# Cytochrome b-245 chaperone 1 (Cybc1) in Mus musculus [Q3TYS2]

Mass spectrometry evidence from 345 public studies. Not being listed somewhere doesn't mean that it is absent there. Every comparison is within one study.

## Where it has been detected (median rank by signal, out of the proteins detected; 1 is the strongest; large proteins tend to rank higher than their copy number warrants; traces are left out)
spleen B cells: #360 of 5900 (2 studies, 350 to 380)
cultured microglia: #510 of 7000 (1 study)
marginal zone B cells: #430 of 4900 (1 study)
splenic marginal zone B cells: #430 of 4900 (1 study)
liver-recruited macrophages: #470 of 4600 (1 study)
splenic red pulp macrophages: #570 of 6400 (1 study)
spinal cord macrophages: #690 of 8400 (1 study)
alveolar macrophages: #530 of 4000 (1 study)
hematopoietic progenitor cells: #810 of 6600 (1 study)
peritoneal macrophages: #850 of 6800 (1 study)
bone marrow inflammatory monocytes: #850 of 6700 (1 study)
naive CD8+ T cells: #850 of 4700 (2 studies, 550 to 1200)
blood myeloid cells: #990 of 6000 (1 study)
spleen: #1100 of 6600 (11 studies, middle half 770 to 2300)
B cells: #1200 of 6000 (3 studies, 310 to 5000)
natural killer cells: #1000 of 4600 (2 studies, 670 to 1300)
quadriceps muscle: #970 of 4000 (1 study)
lineage-negative bone marrow cells: #1000 of 4000 (1 study)
microglia: #1300 of 6100 (8 studies, middle half 790 to 1400)
naive CD4+ T cells: #950 of 3500 (4 studies, 640 to 1100)
calvaria: #1100 of 4600 (1 study)
γδT17 cells: #1300 of 6100 (1 study)
Hoxb8-derived neutrophils: #1100 of 3900 (1 study)
thymus: #1500 of 7800 (3 studies, 1300 to 1700)
activated B cells: #1500 of 7800 (2 studies, 1000 to 2000)
bone marrow-derived dendritic cells (Mus musculus with Murine coronavirus): #870 of 2600 (1 study)
forearm bone: #1400 of 6400 (1 study)
hepatoma cells: #1600 of 8600 (1 study)
AML cells: #1400 of 5600 (1 study)
CD4+ T cells: #1500 of 6600 (8 studies, middle half 1200 to 1800)
pancreatic cancer organoids: #1400 of 5100 (1 study)
pelvis: #1500 of 6100 (1 study)
preosteoclasts: #1500 of 5600 (1 study)
bone marrow pro/pre-B cells: #1300 of 4200 (1 study)
IMG microglial cells: #1700 of 7700 (2 studies, 1700 to 1800)
orthotopic ovarian tumor: #610 of 930 (1 study)
cortical GFP-negative cells: #1300 of 3900 (2 studies, 360 to 2100)
J774A.1 cells: #1600 of 5900 (1 study)
reticulocytes: #1100 of 2700 (1 study)
T cells: #1500 of 5100 (4 studies, 750 to 2100)
dorsal root ganglion: #1900 of 7900 (3 studies, 1900 to 3000)
bone marrow-derived dendritic cells: #1100 of 2900 (2 studies, 880 to 1400)
lung neutrophils: #1400 of 4000 (2 studies, 1200 to 1500)
bone marrow-derived macrophages: #1600 of 5600 (10 studies, middle half 1500 to 2200)
CD8+ T cells: #1800 of 6600 (13 studies, middle half 1600 to 2400)
bone marrow: #1800 of 6200 (3 studies, 840 to 2800)
thoracic aorta: #2000 of 7900 (1 study)
bone marrow monocytes: #1400 of 4100 (1 study)
superior mesenteric artery: #1100 of 2400 (1 study)
colon: #2000 of 7500 (5 studies, 1500 to 3500)
femur: #1800 of 6200 (1 study)
blood basophils: #1400 of 3700 (1 study)
MutuDC cells: #1900 of 6400 (1 study)
bone marrow neutrophils: #1500 of 4000 (3 studies, 1100 to 1800)
EpH4 cells: #1000 of 1800 (1 study)
colon epithelium (Mus musculus with Citrobacter rodentium): #1900 of 6300 (1 study)
Neuro-2a cells: #2100 of 7200 (2 studies, 1400 to 2800)
pancreatic epithelial cells: #1800 of 5400 (1 study)
leukemia stem cells: #1900 of 6100 (2 studies, 1700 to 2100)
calvarial osteoblasts: #1700 of 4800 (1 study)
tenocytes: #2000 of 6200 (1 study)
C2C12 myotubes: #1600 of 3700 (4 studies, 1200 to 1700)
bone marrow-derived macrophages (Mus musculus with Mycobacterium avium): #1200 of 2100 (1 study)
N9 microglia: #2100 of 6300 (1 study)
fibroblasts: #2100 of 6400 (2 studies, 1900 to 2300)
visceral adipose tissue: #2500 of 8700 (1 study)
ileum: #2100 of 6100 (1 study)
pancreas: #2300 of 7400 (2 studies, 1800 to 2800)
jejunum: #2300 of 7600 (2 studies, 2000 to 2700)
RAW264.7 cells: #1900 of 5100 (4 studies, 850 to 2200)
podocytes: #2000 of 5500 (2 studies, 1700 to 2300)
subcutaneous adipose tissue: #2600 of 8700 (1 study)
cancer-associated fibroblasts: #2100 of 5500 (1 study)
immortalized bone marrow-derived macrophages: #2100 of 5700 (2 studies, 2000 to 2200)
pancreatic cancer cells: #2400 of 7100 (1 study)
brain endothelial cells: #2000 of 4900 (4 studies, 1200 to 2700)
BMA3.1A7 cells: #2100 of 5500 (1 study)
gonadal white adipocytes: #2500 of 7600 (1 study)
small cell lung cancer cells: #2200 of 5700 (1 study)
cytotoxic T cells: #2400 of 6600 (5 studies, 1900 to 2700)
Th17 cells: #1600 of 3100 (1 study)
lymph node T cells: #2500 of 7000 (1 study)
heart left ventricle: #2200 of 5100 (1 study)
immortalized macrophages: #2100 of 4900 (1 study)
synovial fluid: #1400 of 2000 (1 study)
B16-F10 cells: #2600 of 7400 (1 study)
lung tumor: #2300 of 5500 (1 study)
activated CD4+ T cells: #2100 of 4600 (2 studies, 2100 to 2200)
kidney glomerulus: #3000 of 8800 (1 study)
peritoneal mast cells: #2200 of 4700 (1 study)
skin: #2400 of 5500 (2 studies, 1900 to 2800)
sciatic nerve: #2700 of 7000 (3 studies, 2500 to 3700)
glomerulus: #2100 of 4100 (2 studies, 1600 to 2500)
Paneth cells: #2200 of 4600 (1 study)
peritoneal exudate cells: #2200 of 4700 (1 study)
cardiomyocytes: #2400 of 5500 (1 study)
Ba/F3 cells: #2400 of 5300 (2 studies)
diaphragm: #2600 of 6100 (1 study)
pericytes: #2300 of 5000 (1 study)
induced regulatory T cells: #2000 of 3800 (1 study)
distal colon: #2500 of 6000 (1 study)
Hoxb8 progenitor cells: #2300 of 4800 (1 study)
blood progenitor cells: #3000 of 8300 (1 study)
inhibitory forebrain neurons: #2000 of 3800 (1 study)
colon epithelial cells: #2600 of 5800 (4 studies, 1500 to 4000)
epididymal white adipose tissue: #2700 of 6200 (3 studies, 2400 to 4200)
Th2 cells: #2900 of 7200 (2 studies, 1300 to 4500)
embryonic fibroblasts: #2700 of 6400 (20 studies, middle half 2200 to 3200)
activated splenocytes: #2400 of 5000 (1 study)
lung: #2800 of 6800 (10 studies, middle half 2400 to 3300)
sperm: #2200 of 4200 (3 studies, 1600 to 3100)
T-cell blasts: #2200 of 4100 (1 study)
proximal colon: #2700 of 5900 (1 study)
cortical astrocytes: #2800 of 6500 (1 study)
Paneth cells (Mus musculus with Salmonella enterica): #2400 of 4600 (1 study)
pancreatic islets: #3000 of 7200 (4 studies, 1500 to 4000)
fetal liver HSPCs: #2200 of 3800 (1 study)
intestinal epithelial cells: #3100 of 7300 (1 study)
stomach: #3200 of 7700 (3 studies, 3100 to 3900)
muscle stem cells: #2800 of 5900 (2 studies, 1100 to 4400)
reprogrammed hepatocytes: #2300 of 3800 (1 study)
aorta: #2500 of 4600 (2 studies, 2300 to 2700)
small intestine: #2900 of 6000 (2 studies, 2700 to 3100)
oocytes: #2300 of 3700 (1 study)
MEF cells: #2700 of 5100 (1 study)
Hepa 1-6 cells: #3300 of 7800 (1 study)
skin fibroblasts: #2800 of 5400 (1 study)
forebrain: #3300 of 7600 (1 study)
Pfa1 cells: #2500 of 4100 (1 study)
liver sinusoidal endothelial cells: #3100 of 6500 (1 study)
mesangial cells: #2300 of 3500 (1 study)
LM3 cells: #2900 of 5800 (1 study)
KP-1 cells: #2300 of 3600 (1 study)
C2C12 cells: #3100 of 6100 (2 studies, 3000 to 3100)
NIH-3T3 cells: #2900 of 5300 (6 studies, 2200 to 4400)
embryonic stem cells: #3200 of 6400 (6 studies, 2000 to 4400)
primary neurons: #3800 of 9200 (1 study)
adipose tissue: #3200 of 6500 (1 study)
skeletal muscle: #3500 of 7500 (2 studies, 2600 to 4400)
cortical neurons: #3100 of 5800 (4 studies, 1400 to 3900)
hepatocytes: #3600 of 7700 (2 studies, 2800 to 4400)
gastruloids: #3100 of 5500 (1 study)
AML12 cells: #3200 of 5800 (2 studies, 2800 to 3500)
retina: #3400 of 6500 (2 studies, 2800 to 4000)
MIN6 cells: #3200 of 5600 (2 studies, 1300 to 5000)
nucleus pulposus: #2700 of 4300 (1 study)
paw skin: #3600 of 6900 (2 studies, 2900 to 4200)
mast cells: #3500 of 6600 (1 study)
MH22a cells: #3400 of 6300 (1 study)
BV-2 cells: #3500 of 6200 (3 studies, 1700 to 4100)
NSC-34 cells: #3500 of 6300 (1 study)
embryonic cerebral cortex: #3500 of 6200 (2 studies, 3400 to 3600)
glomeruli: #4400 of 9700 (1 study)
hypothalamus: #3600 of 6300 (3 studies, 3300 to 4500)
intestine: #4100 of 7800 (2 studies, 3100 to 5000)
primary myoblasts: #3300 of 5000 (2 studies, 2800 to 3800)
soleus muscle: #3200 of 4800 (1 study)
subcutaneous white adipose tissue: #3700 of 6100 (3 studies, 2600 to 4200)
bEnd.3 cells: #3500 of 5600 (1 study)
intestinal organoids: #3200 of 4600 (1 study)
liver: #3700 of 6200 (25 studies, middle half 3100 to 4100)
brown adipose tissue: #3700 of 6100 (3 studies, 3000 to 4000)
lung fibroblasts: #4000 of 7100 (1 study)
ovary: #3900 of 6900 (2 studies, 3000 to 4900)
kidney: #4000 of 7100 (8 studies, middle half 3500 to 4400)
embryo head: #4100 of 7400 (1 study)
cerebellum: #3800 of 6500 (2 studies, 3200 to 4500)
LLC cells: #3500 of 5500 (1 study)
small intestine epithelium: #3400 of 4900 (1 study)
cardiac outflow tract: #3900 of 6200 (1 study)
kidney tubules: #3700 of 5600 (1 study)
somites: #4300 of 7500 (1 study)
ML-1 cells: #4100 of 7000 (1 study)
gonadal adipose tissue: #4000 of 6400 (1 study)
posterior presomitic mesoderm: #4300 of 7400 (1 study)
hippocampus: #4300 of 7000 (4 studies, 3700 to 5100)
lung adenocarcinoma cells: #3800 of 5500 (1 study)
testis: #4800 of 8400 (3 studies, 4200 to 6900)
heart: #4100 of 6200 (4 studies, 3400 to 4200)
head: #4000 of 5800 (1 study)
anterior presomitic mesoderm: #4600 of 7500 (1 study)
cerebral cortex: #4600 of 7100 (2 studies, 4400 to 4800)
brain: #4700 of 7400 (9 studies, middle half 3700 to 5200)
large intestine: #4700 of 7300 (1 study)
striatum: #5100 of 8300 (2 studies, 5000 to 5300)
spermatogonia: #4900 of 7300 (1 study)
spinal cord stem cell cultures: #5300 of 7700 (1 study)
thalamus: #5800 of 8800 (1 study)
hippocampal neurons: #5500 of 8000 (1 study)

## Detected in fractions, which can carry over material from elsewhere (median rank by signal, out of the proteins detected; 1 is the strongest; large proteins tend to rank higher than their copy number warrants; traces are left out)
bone marrow, membranes: #390 of 8500 (1 study)
mesothelial cells, membranes: #590 of 6000 (1 study)
adipocytes, extracellular vesicles: #500 of 1800 (1 study)
hepatic stellate cells, membranes: #870 of 3900 (1 study)
lung, extracellular vesicles: #730 of 2600 (1 study)
J774 macrophages, light membranes: #850 of 3100 (1 study)
lung, nuclear extract: #1700 of 7400 (1 study)
small intestinal epithelial cells, membranes: #1600 of 6400 (1 study)
brain microvessels, microvascular fragments: #1900 of 9100 (1 study)

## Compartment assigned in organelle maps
endoplasmic reticulum: cortical neurons, primary neurons

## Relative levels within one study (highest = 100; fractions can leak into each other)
spleen 100, lung 61, thymus 25, kidney 8
cultured microglia 100, microglia 82, BV-2 cells 13
spleen 100, bone marrow 87, lung 76, small intestine 70, down to kidney 29
dorsal root ganglion 100, sciatic nerve 67, paw skin 52, dorsal spinal cord 43
fractions of 4T1 cells: 2800 g pellet 100, blebbisomes 53, motile vesicles 38, large extracellular vesicles 28, down to small extracellular vesicles 6

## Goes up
Myc knockout vs control — splenic follicular B cells from mice, sorted and activated in culture with anti-IgM and IL-4 for 24 h — 1.8-fold (n=3)
obese vs lean mice, ultracentrifugation-isolated AdEVs — adipocyte-derived extracellular vesicles from epididymal white adipose tissue of male C57BL/6J mice, isolated by ultracentrifugation — 1.6-fold (n=4)
rapamycin vs no rapamycin, both with anti-IgM + anti-CD40 + IL-4 — primary B cells from mouse lymph nodes, activated in culture — 2-fold (n=3)
MYCi361 vs untreated, both activated — primary B cells from mouse lymph nodes — 1.7-fold (n=3)
quizartinib (24 h) vs untreated — mouse Ba/F3 cells expressing FLT3-ITD with the insertion in the juxtamembrane domain — 1.6-fold (n=4)
lysolecithin lesion at 7 dpi vs no injection — corpus callosum of mice — 1.6-fold (n=4)
lysolecithin lesion at 14 dpi vs no injection — corpus callosum of mice — 1.6-fold (n=5)
CYLD-deficient vs wild-type, day 3 of reprogramming — mouse embryonic fibroblasts and early iPSC colonies during reprogramming with Yamanaka factors — 2-fold (n=3)
CYLD-deficient vs wild-type, day 4 of reprogramming — mouse embryonic fibroblasts and early iPSC colonies during reprogramming with Yamanaka factors — 1.7-fold (n=3)
Rbm20 R636Q knock-in vs wild type — NP-40 soluble fraction of left ventricles of 14-17 week old mice — 1.3-fold (n=6)
day 4 neutrophils vs day 0 progenitors, control cells — neutrophils differentiated from mouse Hoxb8 cells for 4 days vs mouse Hoxb8 cell-derived progenitors, before differentiation — 3-fold (n=3)
sepsis-associated acute kidney injury vs sepsis without kidney injury, both 24 h after LPS — kidney of adult male C57BL/6 mice — 1.7-fold (n=6)
hepatocyte-specific HyD-LIR-Venus expression (Alb-Cre) vs HyD-LIR flox/flox control without Cre — livers of 5-week-old HyD-LIR flox/flox mice — 2.1-fold
hepatocyte Tsc1 knockout with RagA GTP vs wild type — livers of adult female mice after 24 h fasting — 1.3-fold (n=4)
advanced NASH (fibrotic) vs normal — liver of mice — 1.6-fold (n=8)
hepatocyte-specific Atg7 knockout vs control — cytoplasmic fraction of livers from 3-month-old C57BL/6 mice — 4.8-fold
hepatocyte Atg7 knockout with p62 S351A vs control — cytoplasmic fraction of livers from 3-month-old C57BL/6 mice — 3.8-fold
hepatocyte Atg7 knockout with p62 T352A vs control — cytoplasmic fraction of livers from 3-month-old C57BL/6 mice — 2.8-fold
LPS (100 ng/ml, 24 h) vs untrained — macrophages differentiated in culture from mouse Hoxb8 progenitors with M-CSF — 1.6-fold (n=4)
poly(I:C) (10 µg/ml, 24 h) vs untrained — macrophages differentiated in culture from mouse Hoxb8 progenitors with M-CSF — 1.9-fold (n=4)
IFN-γ activation vs resting — phagosomes isolated from RAW264.7 mouse macrophages — 3.1-fold (n=3)
early diplotene vs late pachytene spermatocytes — sorted male germ cells from mouse testis — 3.4-fold (n=3)
4 weeks vs 1 week of age — spleen of C57BL/6J mice — 2.8-fold (n=10)
hypoxia vs normoxia, wild type — murine T cells — 1.6-fold (n=4)

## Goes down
LPS + IL-4 stimulation vs naive — primary B cells from mouse lymph nodes, activated in culture — 2.1-fold (n=3)
activated vs naive — primary B cells from mouse lymph nodes — 2.8-fold (n=3)
LPS and IL-4 (24 h) vs naive — CD19+ B cells sorted from lymph nodes of adult C57BL/6 mice — 1.9-fold (n=3)
anti-CD40 (40 h) vs naive — B cells purified from lymph nodes of adult C57BL/6 mice — 1.8-fold (n=3)
anti-CD40 + IL-4 (40 h) vs naive — B cells purified from lymph nodes of adult C57BL/6 mice — 4.5-fold (n=3)
anti-IgM (40 h) vs naive — B cells purified from lymph nodes of adult C57BL/6 mice — 3.9-fold (n=3)
anti-IgM + anti-CD40 (40 h) vs naive — B cells purified from lymph nodes of adult C57BL/6 mice — 5.3-fold (n=3); this study has 2 more such comparisons
CD3/CD28 stimulation for 48 h vs not stimulated, Foxk1 knockout — CD8+ T cells from wild-type mice — 3.1-fold (n=4)
serum/LIF steady state vs 2iL ground state — mouse E14Tg2a embryonic stem cells — 1.9-fold (n=3)
epiblast-like stem cells (72 h) vs 2iL ground state — mouse E14Tg2a embryonic stem cells — 7-fold (n=3)
2iL to serum/LIF for 3 days vs 2iL — mouse E14Tg2a embryonic stem cells — 2.4-fold (n=3)
2iL to serum/LIF for 7 days vs 2iL — mouse E14Tg2a embryonic stem cells — 2.2-fold (n=3)
LPS (6 h) vs untreated — immortalized mouse macrophages (wild type) — 1.7-fold (n=3)
LPS (24 h) vs untreated — immortalized mouse macrophages (wild type) — 2.1-fold (n=3)
LPS (6 h) vs untreated, in MARCKS knockout cells — immortalized mouse macrophages with CRISPR MARCKS knockout — 2.5-fold (n=3)
LPS (24 h) vs untreated, in MARCKS knockout cells — immortalized mouse macrophages with CRISPR MARCKS knockout — 2.2-fold (n=3)
24 h activation with anti-CD3/CD28 vs resting, young mice — naive CD4+ T cells purified from spleens of mice — 1.7-fold (n=3)
cold (5 °C) vs thermoneutral (30 °C), 3 weeks — subcutaneous white adipose tissue of male C57BL/6J mice — 1.7-fold (n=5)

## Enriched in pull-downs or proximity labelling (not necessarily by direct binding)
CD5-OST pull-down vs wild-type control pull-down, not stimulated — Strep-Tactin pull-downs from short-term expanded primary CD4+ T cells of mice — 2.4-fold (n=3)
CD5-OST pull-down vs wild-type control pull-down, anti-CD3 and anti-CD4 stimulation for 30 s — Strep-Tactin pull-downs from short-term expanded primary CD4+ T cells of mice — quantified only in CD5 30 s (n=3)
APEX2-CDK3 proximity labeling vs control AAV — biotin-phenol proximity-labeled streptavidin pull-downs from AAV-infected primary mouse cortical neurons — 5.8-fold (n=3)
PSD95 intrabody-TurboID vs control TurboID, AppNL-G-F mice, 1 month — biotinylated proteins captured from hippocampal CA1 pyramidal neurons of mice — 2.3-fold (n=4)
PSD95-TurboID in stratum oriens vs control TurboID — biotinylated proteins captured from hippocampal CA1 of mice — 2.4-fold (n=4)

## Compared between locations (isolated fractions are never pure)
MoVes vs small EVs — extracellular vesicles from mouse 4T1 breast cancer cells — 7.6-fold higher (n=3)
brain capillary fraction vs whole brain lysate — Mus musculus — 2.7-fold higher (n=4)
isolated brain endothelial cells vs full brain tissue — Mus musculus — 4-fold higher (n=4)
GFP-positive interneurons vs GFP-negative cells, both sham — Mus musculus — 1.9-fold higher (n=6)
dorsal spinal cord vs dorsal root ganglia — Mus musculus — 2.2-fold lower (n=6)
BFP-positive vs reporter-negative cells — FACS-sorted cells from mouse embryonic stem cell-derived gastruloids — 1.9-fold higher (n=3)
kidney vs liver, ZT4 — Mus musculus nuclear extract — 1.5-fold lower (n=3)
kidney vs liver, ZT7 — Mus musculus nuclear extract — 2.3-fold lower (n=3)
lung vs kidney — Mus musculus — 6.8-fold higher (n=3)
lung vs liver, ZT7 — Mus musculus nuclear extract — 2.5-fold higher (n=3)
lung vs liver, ZT10 — Mus musculus nuclear extract — 2.8-fold higher (n=3)
nucleus vs cytosol — mouse neural stem cells — 1.7-fold higher (n=4)
thymus vs spleen — Mus musculus — 4.2-fold lower (n=3)

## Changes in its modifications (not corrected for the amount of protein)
S168 phosphorylation (Q3TYS2): JAK2 V617F vs wild-type JAK2, both untreated — mouse Ba/F3 pro-B cells expressing JAK2 — 2.3-fold lower (n=4)
S168 phosphorylation (Q3TYS2): EPO vs untreated, wild-type JAK2 — mouse Ba/F3 pro-B cells expressing JAK2 — 1.6-fold lower (n=4)
S168 phosphorylation (Q3TYS2): quizartinib (24 h) vs untreated — mouse Ba/F3 cells expressing FLT3-ITD with the insertion in the juxtamembrane domain — 1.7-fold higher (n=4)
S168 phosphorylation (Q3TYS2): human ULK1 re-expression vs vector control, both starved in HBSS — ULK1/ULK2 double knockout mouse embryonic fibroblasts — 1.7-fold lower (n=5)
S170 phosphorylation (Q3TYS2): ruxolitinib and EPO vs EPO alone, wild-type JAK2 — mouse Ba/F3 pro-B cells expressing JAK2 — 1.7-fold higher (n=4)
S170 phosphorylation (Q3TYS2): MEK inhibitor vs DMSO — mouse Ba/F3 pro-B cells expressing JAK2 V617F — quantified only in DMSO (n=4)
S176 phosphorylation (Q3TYS2): ruxolitinib and EPO vs EPO alone, wild-type JAK2 — mouse Ba/F3 pro-B cells expressing JAK2 — 2.1-fold lower (n=4)
S176 and/or S178 phosphorylation (Q3TYS2): 4OHT induction of cRAF-ErT2 (2 h) vs non-induced, both with DMSO — Erk1-knockout, Erk2-null mouse embryonic stem cells expressing analogue-sensitive Erk2 Q103A and inducible cRAF-ErT2 — 1.6-fold lower (n=3)
S178 phosphorylation (Q3TYS2): day 3 vs day 1 after plating, Erk1 R84H — mouse NIH3T3 cell clones stably expressing human Erk1 — 6-fold higher (n=3)